Sus scrofa MME, Neprilysin

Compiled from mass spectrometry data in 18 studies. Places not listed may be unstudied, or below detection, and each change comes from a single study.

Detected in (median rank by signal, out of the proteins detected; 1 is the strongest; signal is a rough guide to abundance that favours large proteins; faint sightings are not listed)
- kidney: no. 21 of 3300 (1 study)
- ileal contents: no. 9 of 270 (1 study)
- glomerulus: no. 25 of 1400 (1 study)
- jejunum: no. 340 of 3500 (1 study)
- ileum: no. 980 of 3300 (1 study)
- jejunum: no. 660 of 1300 (1 study)
- cecum: no. 1200 of 3500 (1 study)
- pituitary gland: no. 1800 of 6400 (1 study)
- endometrium: no. 1900 of 5100 (1 study)
- proximal colon: no. 1600 of 3500 (1 study)
- breast: no. 1400 of 2200 (1 study)
- granulosa cells: no. 1800 of 3100 (1 study)
- duodenum: no. 1900 of 3500 (1 study)
- longissimus dorsi muscle: no. 2700 of 5100 (1 study)
- right ventricle: no. 2900 of 5000 (1 study)
- anterior pituitary cells: no. 3300 of 6400 (1 study)
- lung: no. 3300 of 6100 (1 study)

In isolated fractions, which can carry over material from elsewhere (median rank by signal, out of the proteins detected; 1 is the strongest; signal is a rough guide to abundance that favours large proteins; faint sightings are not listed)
- seminal plasma, extracellular vesicles: no. 50 of 1500 (4 studies, 14 to 120)

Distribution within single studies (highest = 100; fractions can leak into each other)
- jejunum 100, proximal colon 54, distal colon 52

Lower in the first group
- 360 days vs 60 days of age — backfat of Ningxiang barrow pigs — 1.7x (n=3)
- PEDV infection vs uninfected control — jejunum of 7-day-old piglets — quantified only in Control (n=7)
- 6 months vs 0 months old, large-body Lijiang pigs — longissimus dorsi muscle of large-body Lijiang pigs — 2x (n=3)

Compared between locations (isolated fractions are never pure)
- jejunum vs proximal colon — gastrointestinal mucus of adult pig — 1.8x higher (n=3)